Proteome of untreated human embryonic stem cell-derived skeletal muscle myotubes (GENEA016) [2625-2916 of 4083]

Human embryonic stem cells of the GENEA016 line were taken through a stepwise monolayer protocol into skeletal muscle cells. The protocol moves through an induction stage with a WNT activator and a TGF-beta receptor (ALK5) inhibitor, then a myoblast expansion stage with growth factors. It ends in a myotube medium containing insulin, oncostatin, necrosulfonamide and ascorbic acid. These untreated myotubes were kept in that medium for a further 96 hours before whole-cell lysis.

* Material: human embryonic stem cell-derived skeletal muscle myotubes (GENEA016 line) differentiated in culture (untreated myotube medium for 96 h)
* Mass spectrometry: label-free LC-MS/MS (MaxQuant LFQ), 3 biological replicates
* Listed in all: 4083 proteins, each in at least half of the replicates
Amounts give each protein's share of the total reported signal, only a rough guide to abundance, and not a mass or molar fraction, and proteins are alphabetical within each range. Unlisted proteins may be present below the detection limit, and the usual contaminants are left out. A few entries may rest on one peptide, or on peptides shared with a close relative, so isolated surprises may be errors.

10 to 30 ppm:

| gene | accession | description |
| --- | --- | --- |
| AAK1 | Q2M2I8 | AP2-associated protein kinase 1 |
| AAR2 | Q9Y312 | Protein AAR2 homolog |
| AARS2 | Q5JTZ9 | Alanine--tRNA ligase, mitochondrial |
| ACADM | P11310 | Medium-chain specific acyl-CoA dehydrogenase, mitochondrial |
| ACADS | P16219 | Short-chain specific acyl-CoA dehydrogenase, mitochondrial |
| ACBD6 | Q9BR61 | Acyl-CoA-binding domain-containing protein 6 |
| ACOT8 | O14734 | Acyl-coenzyme A thioesterase 8 |
| ACTA1 | P68133 | Actin, alpha skeletal muscle |
| AFG2B | Q9BVQ7 | ATPase family gene 2 protein homolog B |
| AHCTF1 | Q8WYP5 | Protein ELYS |
| AHCYL1/AHCYL2 | O43865 | S-adenosylhomocysteine hydrolase-like protein 1 |
| ALDH3A2 | P51648 | Aldehyde dehydrogenase family 3 member A2 |
| ALDH5A1 | P51649 | Succinate-semialdehyde dehydrogenase, mitochondrial |
| ANAPC2 | Q9UJX6 | Anaphase-promoting complex subunit 2 |
| ANKRD28 | O15084 | Serine/threonine-protein phosphatase 6 regulatory ankyrin repeat subunit A |
| ANP32A | P39687 | Acidic leucine-rich nuclear phosphoprotein 32 family member A |
| ANP32E | Q9BTT0 | Acidic leucine-rich nuclear phosphoprotein 32 family member E |
| AP1M1 | Q9BXS5 | AP-1 complex subunit mu-1 |
| AP1M2 | Q9Y6Q5 | AP-1 complex subunit mu-2 |
| APOO | Q9BUR5 | MICOS complex subunit MIC26 |
| ARHGAP18 | Q8N392 | Rho GTPase-activating protein 18 |
| ARHGEF10/ARHGEF10L | O15013 | Rho guanine nucleotide exchange factor 10 |
| ARL6IP5 | O75915 | PRA1 family protein 3 |
| ARVCF | O00192 | Splicing regulator ARVCF |
| ATG5 | Q9H1Y0 | Autophagy protein 5 |
| ATM | Q13315 | Serine-protein kinase ATM |
| ATP2C1 | P98194 | Calcium-transporting ATPase type 2C member 1 |
| ATP5F1D | P30049 | ATP synthase F(1) complex subunit delta, mitochondrial |
| B4GALT5 | O43286 | Beta-1,4-galactosyltransferase 5 |
| B4GALT7 | Q9UBV7 | Beta-1,4-galactosyltransferase 7 |
| BCKDK | O14874 | Branched-chain alpha-ketoacid dehydrogenase kinase |
| BCS1L | Q9Y276 | Mitochondrial chaperone BCS1 |
| BMP1 | P13497 | Bone morphogenetic protein 1 |
| BPNT2 | Q9NX62 | Golgi-resident adenosine 3',5'-bisphosphate 3'-phosphatase |
| BRCC3 | P46736 | Lys-63-specific deubiquitinase BRCC36 |
| BROX | Q5VW32 | BRO1 domain-containing protein BROX |
| CAMK2G | Q13555 | Calcium/calmodulin-dependent protein kinase type II subunit gamma |
| CCDC51 | Q96ER9 | Mitochondrial potassium channel |
| CDC73 | Q6P1J9 | Parafibromin |
| CDK12 | Q9NYV4 | Cyclin-dependent kinase 12 |
| CDS2 | O95674 | Phosphatidate cytidylyltransferase 2 |
| CERS2 | Q96G23 | Ceramide synthase 2 |
| CIAO3 | Q9H6Q4 | Cytosolic iron-sulfur assembly component 3 |
| CISD2 | Q8N5K1 | CDGSH iron-sulfur domain-containing protein 2 |
| CLASP2 | O75122 | CLIP-associating protein 2 |
| CLNS1A | P54105 | Methylosome subunit pICln |
| CLPP | Q16740 | ATP-dependent Clp protease proteolytic subunit, mitochondrial |
| CNOT7 | Q9UIV1 | CCR4-NOT transcription complex subunit 7 |
| COG1 | Q8WTW3 | Conserved oligomeric Golgi complex subunit 1 |
| COG2 | Q14746 | Conserved oligomeric Golgi complex subunit 2 |
| COG5 | Q9UP83 | Conserved oligomeric Golgi complex subunit 5 |
| COMMD6 | Q7Z4G1 | COMM domain-containing protein 6 |
| COPS6 | Q7L5N1 | COP9 signalosome complex subunit 6 |
| COX7A2L | O14548 | Cytochrome c oxidase subunit 7A2-like, mitochondrial |
| COX7C | P15954 | Cytochrome c oxidase subunit 7C, mitochondrial |
| CSRP3 | P50461 | Cysteine and glycine-rich protein 3 |
| CSTF3 | Q12996 | Cleavage stimulation factor subunit 3 |
| CTDP1 | Q9Y5B0 | RNA polymerase II subunit A C-terminal domain phosphatase |
| CUL5 | Q93034 | Cullin-5 |
| DARS2 | Q6PI48 | Aspartate--tRNA ligase, mitochondrial |
| DAZAP1 | Q96EP5 | DAZ-associated protein 1 |
| DCXR | Q7Z4W1 | L-xylulose reductase |
| DDAH1 | O94760 | N(G),N(G)-dimethylarginine dimethylaminohydrolase 1 |
| DDX20 | Q9UHI6 | Probable ATP-dependent RNA helicase DDX20 |
| DDX24 | Q9GZR7 | ATP-dependent RNA helicase DDX24 |
| DDX47 | Q9H0S4 | Probable ATP-dependent RNA helicase DDX47 |
| DDX52 | Q9Y2R4 | Probable ATP-dependent RNA helicase DDX52 |
| DECR2 | Q9NUI1 | Peroxisomal 2,4-dienoyl-CoA reductase [(3E)-enoyl-CoA-producing] |
| DHRS7 | Q9Y394 | Dehydrogenase/reductase SDR family member 7 |
| DHTKD1 | Q96HY7 | 2-oxoadipate dehydrogenase complex component E1 |
| DHX57 | Q6P158 | Putative ATP-dependent RNA helicase DHX57 |
| DIP2C | Q9Y2E4 | Disco-interacting protein 2 homolog C |
| DIS3 | Q9Y2L1 | Exosome complex exonuclease RRP44 |
| DLG1/DLG2 | Q12959 | Disks large homolog 1 |
| DRAP1 | Q14919 | Dr1-associated corepressor |
| EDC3 | Q96F86 | Enhancer of mRNA-decapping protein 3 |
| EIF2B3 | Q9NR50 | Translation initiation factor eIF2B subunit gamma |
| EIPR1 | Q53HC9 | EARP and GARP complex-interacting protein 1 |
| ELMO2 | Q96JJ3 | Engulfment and cell motility protein 2 |
| EPS15L1 | Q9UBC2 | Epidermal growth factor receptor substrate 15-like 1 |
| EPS8 | Q12929 | Epidermal growth factor receptor kinase substrate 8 |
| EXOSC1 | Q9Y3B2 | Exosome complex component CSL4 |
| EXT2 | Q93063 | Exostosin-2 |
| F11R | Q9Y624 | Junctional adhesion molecule A |
| FADS2 | O95864 | Acyl-CoA 6-desaturase |
| FAM120B | Q96EK7 | Constitutive coactivator of peroxisome proliferator-activated receptor gamma |
| FAM50A/FAM50B | Q14320 | Protein FAM50A |
| FBXL18 | Q96ME1 | F-box/LRR-repeat protein 18 |
| FCGRT | P55899 | IgG receptor FcRn large subunit p51 |
| FHL1 | Q13642 | Four and a half LIM domains protein 1 |
| FIG4 | Q92562 | Polyphosphoinositide phosphatase |
| FUS | P35637 | RNA-binding protein FUS |
| FXR2 | P51116 | RNA-binding protein FXR2 |
| GAK | O14976 | Cyclin-G-associated kinase |
| GALM | Q96C23 | Galactose mutarotase |
| GALNT1/GALNT13 | Q10472 | Polypeptide N-acetylgalactosaminyltransferase 1 |
| GATAD2A | Q86YP4 | Transcriptional repressor p66-alpha |
| GCA | P28676 | Grancalcin |
| GDAP2 | Q9NXN4 | Ganglioside-induced differentiation-associated protein 2 |
| GEMIN4 | P57678 | Gem-associated protein 4 |
| GET4 | Q7L5D6 | Golgi to ER traffic protein 4 homolog |
| GLTP | Q9NZD2 | Glycolipid transfer protein |
| GM2A | P17900 | Ganglioside GM2 activator |
| GNPAT | O15228 | Dihydroxyacetone phosphate acyltransferase |
| GOSR2 | O14653 | Golgi SNAP receptor complex member 2 |
| GPD1L | Q8N335 | Glycerol-3-phosphate dehydrogenase 1-like protein |
| GRK2/GRK3 | P25098 | Beta-adrenergic receptor kinase 1 |
| GSK3B | P49841 | Glycogen synthase kinase-3 beta |
| GSTZ1 | O43708 | Maleylacetoacetate isomerase |
| HDDC2 | Q7Z4H3 | 5'-deoxynucleotidase HDDC2 |
| HDHD2 | Q9H0R4 | Haloacid dehalogenase-like hydrolase domain-containing protein 2 |
| HDHD3 | Q9BSH5 | Haloacid dehalogenase-like hydrolase domain-containing protein 3 |
| HEATR3 | Q7Z4Q2 | HEAT repeat-containing protein 3 |
| HGH1 | Q9BTY7 | Protein HGH1 homolog |
| HLA-C/HLA-B/HLA-E | P10321 | HLA class I histocompatibility antigen, C alpha chain |
| HLCS | P50747 | Biotin--protein ligase |
| HMGB3 | O15347 | High mobility group protein B3 |
| HNMT | P50135 | Histamine N-methyltransferase |
| HNRNPLL | Q8WVV9 | Heterogeneous nuclear ribonucleoprotein L-like |
| HOOK3 | Q86VS8 | Protein Hook homolog 3 |
| HPS6 | Q86YV9 | BLOC-2 complex member HPS6 |
| IGBP1 | P78318 | Immunoglobulin-binding protein 1 |
| IMPA1 | P29218 | Inositol monophosphatase 1 |
| IMPDH1 | P20839 | Inosine-5'-monophosphate dehydrogenase 1 |
| INPP4B | O15327 | Inositol polyphosphate 4-phosphatase type II |
| IQSEC1 | Q6DN90 | IQ motif and SEC7 domain-containing protein 1 |
| JPT1 | Q9UK76 | Jupiter microtubule associated homolog 1 |
| KPNA2 | P52292 | Importin subunit alpha-1 |
| LEMD2 | Q8NC56 | LEM domain-containing protein 2 |
| LIG3 | P49916 | DNA ligase 3 |
| LPCAT1 | Q8NF37 | Lysophosphatidylcholine acyltransferase 1 |
| LRSAM1 | Q6UWE0 | E3 ubiquitin-protein ligase LRSAM1 |
| LSM8 | O95777 | U6 snRNA-associated Sm-like protein LSm8 |
| LTBP1 | Q14766 | Latent-transforming growth factor beta-binding protein 1 |
| LUC7L | Q9NQ29 | Putative RNA-binding protein Luc7-like 1 |
| MAIP1 | Q8WWC4 | m-AAA protease-interacting protein 1, mitochondrial |
| MCUB | Q9NWR8 | Calcium uniporter regulatory subunit MCUb, mitochondrial |
| MDN1 | Q9NU22 | Midasin |
| MED1 | Q15648 | Mediator of RNA polymerase II transcription subunit 1 |
| MED23 | Q9ULK4 | Mediator of RNA polymerase II transcription subunit 23 |
| MELTF | P08582 | Melanotransferrin |
| MFN1 | Q8IWA4 | Mitofusin-1 |
| MGAT2 | Q10469 | Alpha-1,6-mannosyl-glycoprotein 2-beta-N-acetylglucosaminyltransferase |
| MOCS3 | O95396 | Adenylyltransferase and sulfurtransferase MOCS3 |
| MPRIP | Q6WCQ1 | Myosin phosphatase Rho-interacting protein |
| MRE11 | P49959 | Double-strand break repair protein MRE11 |
| MRPL44 | Q9H9J2 | Large ribosomal subunit protein mL44 |
| MRPL46 | Q9H2W6 | Large ribosomal subunit protein mL46 |
| MSH6 | P52701 | DNA mismatch repair protein Msh6 |
| MTA1 | Q13330 | Metastasis-associated protein MTA1 |
| MTMR6 | Q9Y217 | Phosphatidylinositol-3,5-bisphosphate 3-phosphatase MTMR6 |
| MTMR9 | Q96QG7 | Myotubularin-related protein 9 |
| MYEF2 | Q9P2K5 | Myelin expression factor 2 |
| NARS2 | Q96I59 | Asparaginyl-tRNA synthetase |
| NAXD | Q8IW45 | ATP-dependent (S)-NAD(P)H-hydrate dehydratase |
| NDUFAF7 | Q7L592 | Protein arginine methyltransferase NDUFAF7, mitochondrial |
| NDUFB8 | O95169 | NADH dehydrogenase [ubiquinone] 1 beta subcomplex subunit 8, mitochondrial |
| NEDD4/HECW2/HECW1 | P46934 | E3 ubiquitin-protein ligase NEDD4 |
| NELFA | Q9H3P2 | Negative elongation factor A |
| NF1 | P21359 | Neurofibromin |
| NIT1 | Q86X76 | Deaminated glutathione amidase |
| NLRP2 | Q9NX02 | NACHT, LRR and PYD domains-containing protein 2 |
| NOC3L | Q8WTT2 | Nucleolar complex protein 3 homolog |
| NOP10 | Q9NPE3 | H/ACA ribonucleoprotein complex subunit 3 |
| NOTCH2 | Q04721 | Neurogenic locus notch homolog protein 2 |
| NPNT | Q6UXI9 | Nephronectin |
| NRP2 | O60462 | Neuropilin-2 |
| NUCKS1 | Q9H1E3 | Nuclear ubiquitous casein and cyclin-dependent kinase substrate 1 |
| NUDT14 | O95848 | Uridine diphosphate glucose pyrophosphatase NUDT14 |
| NUDT2 | P50583 | Bis(5'-nucleosyl)-tetraphosphatase [asymmetrical] |
| OCRL | Q01968 | Inositol polyphosphate 5-phosphatase OCRL |
| OTUD4 | Q01804 | OTU domain-containing protein 4 |
| OTUD6B | Q8N6M0 | Deubiquitinase OTUD6B |
| OVCA2 | Q8WZ82 | Esterase OVCA2 |
| PAIP1 | Q9H074 | Polyadenylate-binding protein-interacting protein 1 |
| PATL1 | Q86TB9 | Protein PAT1 homolog 1 |
| PCCA | P05165 | Propionyl-CoA carboxylase alpha chain, mitochondrial |
| PDPK1/PDPK2P | O15530 | 3-phosphoinositide-dependent protein kinase 1 |
| PEX1 | O43933 | Peroxisomal ATPase PEX1 |
| PGS1 | Q32NB8 | CDP-diacylglycerol--glycerol-3-phosphate 3-phosphatidyltransferase, mitochondrial |
| PIK3C2A | O00443 | Phosphatidylinositol 4-phosphate 3-kinase C2 domain-containing subunit alpha |
| PLD1 | Q13393 | Phospholipase D1 |
| PLPP1 | O14494 | Phospholipid phosphatase 1 |
| PLTP | P55058 | Phospholipid transfer protein |
| PML | P29590 | Protein PML |
| POGZ | Q7Z3K3 | Pogo transposable element with ZNF domain |
| POLR1A | O95602 | DNA-directed RNA polymerase I subunit RPA1 |
| POLR1C | O15160 | DNA-directed RNA polymerases I and III subunit RPAC1 |
| POLR2J/POLR2J3/POLR2J2 | P52435 | DNA-directed RNA polymerase II subunit RPB11-a |
| POMP | Q9Y244 | Proteasome maturation protein |
| PPHLN1 | Q8NEY8 | Periphilin-1 |
| PPIL1 | Q9Y3C6 | Peptidyl-prolyl cis-trans isomerase-like 1 |
| PPIP5K2 | O43314 | Inositol hexakisphosphate and diphosphoinositol-pentakisphosphate kinase 2 |
| PPOX | P50336 | Protoporphyrinogen oxidase |
| PPP1CB | P62140 | Serine/threonine-protein phosphatase PP1-beta catalytic subunit |
| PPP2R5C | Q13362 | Serine/threonine-protein phosphatase 2A 56 kDa regulatory subunit gamma isoform |
| PPP6R2 | O75170 | Serine/threonine-protein phosphatase 6 regulatory subunit 2 |
| PRKAG1 | P54619 | 5'-AMP-activated protein kinase subunit gamma-1 |
| PRKCD | Q05655 | Protein kinase C delta type |
| PROCR | Q9UNN8 | Endothelial protein C receptor |
| PSME4 | Q14997 | Proteasome activator complex subunit 4 |
| PSMG2 | Q969U7 | Proteasome assembly chaperone 2 |
| PTEN | P60484 | Phosphatidylinositol 3,4,5-trisphosphate 3-phosphatase and dual-specificity protein phosphatase PTEN |
| PTGR2 | Q8N8N7 | Prostaglandin reductase 2 |
| PTK2 | Q05397 | Focal adhesion kinase 1 |
| PTRH2 | Q9Y3E5 | Peptidyl-tRNA hydrolase 2, mitochondrial |
| PURA | Q00577 | Transcriptional activator protein Pur-alpha |
| PUS1 | Q9Y606 | Pseudouridylate synthase 1 homolog |
| PYCARD | Q9ULZ3 | Apoptosis-associated speck-like protein containing a CARD |
| PYCR3 | Q53H96 | Pyrroline-5-carboxylate reductase 3 |
| QTRT1 | Q9BXR0 | Queuine tRNA-ribosyltransferase catalytic subunit 1 |
| RAB22A | Q9UL26 | Ras-related protein Rab-22A |
| RABEP1 | Q15276 | Rab GTPase-binding effector protein 1 |
| RABGGTA | Q92696 | Geranylgeranyl transferase type-2 subunit alpha |
| RABL3 | Q5HYI8 | Rab-like protein 3 |
| RAP2B | P61225 | Ras-related protein Rap-2b |
| RBM25 | P49756 | RNA-binding protein 25 |
| RBPMS2 | Q6ZRY4 | RNA-binding protein with multiple splicing 2 |
| RCOR1 | Q9UKL0 | REST corepressor 1 |
| RDH13 | Q8NBN7 | Retinol dehydrogenase 13 |
| RHBDD2 | Q6NTF9 | Rhomboid domain-containing protein 2 |
| RINT1 | Q6NUQ1 | RAD50-interacting protein 1 |
| RPA2 | P15927 | Replication protein A 32 kDa subunit |
| RRP15 | Q9Y3B9 | RRP15-like protein |
| RRP1B | Q14684 | Ribosomal RNA processing protein 1 homolog B |
| RUFY3 | Q7L099 | Protein RUFY3 |
| SAMHD1 | Q9Y3Z3 | Deoxynucleoside triphosphate triphosphohydrolase SAMHD1 |
| SAR1B | Q9Y6B6 | Small COPII coat GTPase SAR1B |
| SCLY | Q96I15 | Selenocysteine lyase |
| SCYL2 | Q6P3W7 | SCY1-like protein 2 |
| SEC23B | Q15437 | Protein transport protein Sec23B |
| SEPTIN5/SEPTIN1 | Q99719 | Septin-5 |
| SEPTIN8 | Q92599 | Septin-8 |
| SERPING1 | P05155 | Plasma protease C1 inhibitor |
| SH3BP4 | Q9P0V3 | SH3 domain-binding protein 4 |
| SLC12A2/SLC12A1 | P55011 | Solute carrier family 12 member 2 |
| SLC12A4/SLC12A6 | Q9UP95 | Solute carrier family 12 member 4 |
| SLC4A7 | Q9Y6M7 | Sodium bicarbonate cotransporter 3 |
| SMC4 | Q9NTJ3 | Structural maintenance of chromosomes protein 4 |
| SNW1 | Q13573 | SNW domain-containing protein 1 |
| SORBS2 | O94875 | Sorbin and SH3 domain-containing protein 2 |
| SPAST | Q9UBP0 | Spastin |
| SPATA20 | Q8TB22 | Spermatogenesis-associated protein 20 |
| SPRYD4 | Q8WW59 | SPRY domain-containing protein 4 |
| SPRYD7 | Q5W111 | SPRY domain-containing protein 7 |
| STAM | Q92783 | Signal transducing adapter molecule 1 |
| STX6 | O43752 | Syntaxin-6 |
| SULT1A4/SULT1A3/SULT1A1/… | P0DMN0 | Sulfotransferase 1A4 |
| SUPT5H | O00267 | Transcription elongation factor SPT5 |
| SYTL2 | Q9HCH5 | Synaptotagmin-like protein 2 |
| TAMM41 | Q96BW9 | Phosphatidate cytidylyltransferase, mitochondrial |
| TBC1D10B | Q4KMP7 | TBC1 domain family member 10B |
| TBC1D17 | Q9HA65 | TBC1 domain family member 17 |
| TBC1D4 | O60343 | TBC1 domain family member 4 |
| TBL3 | Q12788 | Transducin beta-like protein 3 |
| TELO2 | Q9Y4R8 | Telomere length regulation protein TEL2 homolog |
| TFIP11 | Q9UBB9 | Tuftelin-interacting protein 11 |
| TIMM17B | O60830 | Mitochondrial import inner membrane translocase subunit Tim17-B |
| TNNI2 | P48788 | Troponin I, fast skeletal muscle |
| TP53BP1 | Q12888 | TP53-binding protein 1 |
| TP53RK | Q96S44 | EKC/KEOPS complex subunit TP53RK |
| TRAM1 | Q15629 | Translocating chain-associated membrane protein 1 |
| TRAPPC11 | Q7Z392 | Trafficking protein particle complex subunit 11 |
| TRAPPC12 | Q8WVT3 | Trafficking protein particle complex subunit 12 |
| TRAPPC3 | O43617 | Trafficking protein particle complex subunit 3 |
| TRAPPC5 | Q8IUR0 | Trafficking protein particle complex subunit 5 |
| TRRAP | Q9Y4A5 | Transformation/transcription domain-associated protein |
| TSC2 | P49815 | Tuberin |
| UACA | Q9BZF9 | Uveal autoantigen with coiled-coil domains and ankyrin repeats |
| UBA2 | Q9UBT2 | SUMO-activating enzyme subunit 2 |
| UBQLN4 | Q9NRR5 | Ubiquilin-4 |
| URB1 | O60287 | Nucleolar pre-ribosomal-associated protein 1 |
| USP19 | O94966 | Ubiquitin carboxyl-terminal hydrolase 19 |
| UTP20 | O75691 | Small subunit processome component 20 homolog |
| UXS1 | Q8NBZ7 | UDP-glucuronic acid decarboxylase 1 |
| VAMP7 | P51809 | Vesicle-associated membrane protein 7 |
| VPS26B | Q4G0F5 | Vacuolar protein sorting-associated protein 26B |
| VPS39 | Q96JC1 | Vam6/Vps39-like protein |
| WDR3 | Q9UNX4 | WD repeat-containing protein 3 |
| WDR44 | Q5JSH3 | WD repeat-containing protein 44 |
| WWTR1 | Q9GZV5 | WW domain-containing transcription regulator protein 1 |
| XPNPEP3 | Q9NQH7 | Xaa-Pro aminopeptidase 3 |
| XPO4 | Q9C0E2 | Exportin-4 |
| YTHDC1 | Q96MU7 | YTH domain-containing protein 1 |
| YTHDC2 | Q9H6S0 | 3'-5' RNA helicase YTHDC2 |
| YTHDF1 | Q9BYJ9 | YTH domain-containing family protein 1 |
| ZBED1 | O96006 | E3 SUMO-protein ligase ZBED1 |
| ZC3H14 | Q6PJT7 | Zinc finger CCCH domain-containing protein 14 |
| ZC3HC1 | Q86WB0 | Zinc finger C3HC-type protein 1 |
| ZCCHC3 | Q9NUD5 | Zinc finger CCHC domain-containing protein 3 |
| ZFPL1 | O95159 | Zinc finger protein-like 1 |
| ZNF622 | Q969S3 | Cytoplasmic 60S subunit biogenesis factor ZNF622 |